# Bos taurus RAB9A (RAB9A, member RAS oncogene family)

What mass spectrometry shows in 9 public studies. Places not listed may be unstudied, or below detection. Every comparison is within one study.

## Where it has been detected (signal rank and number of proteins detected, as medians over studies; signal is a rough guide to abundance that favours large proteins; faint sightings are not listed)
embryo — no. 180 of 1700 (1 study)
4-6 cell embryo — no. 250 of 1600 (1 study)
8-12 cell embryo — no. 260 of 1600 (1 study)
oocytes — no. 430 of 840 (1 study)
blastocyst — no. 800 of 2000 (1 study)
arcuate nucleus — no. 1800 of 4300 (1 study)
kidney — no. 2400 of 5200 (1 study)
testis — no. 2300 of 4400 (1 study)
myoblasts — no. 2600 of 4800 (1 study)
MDBK cells (Bos taurus with Caprine alphaherpesvirus 1) — no. 2100 of 3100 (1 study)
MDBK cells — no. 2100 of 3100 (1 study)

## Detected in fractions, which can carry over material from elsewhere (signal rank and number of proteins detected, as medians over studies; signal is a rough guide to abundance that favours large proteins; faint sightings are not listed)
rod outer segments, membranes — no. 750 of 2900 (1 study)

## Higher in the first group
primary bovine myoblast lines derived from skeletal muscle and expanded in culture; conventional differentiation medium vs undifferentiated myoblasts in myoblast medium: 1.4× (n=2)

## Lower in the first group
pools of 4 in vivo-developed embryos from Holstein donor cows; blastocyst vs 8-12 cell stage: 3.1× (n=4)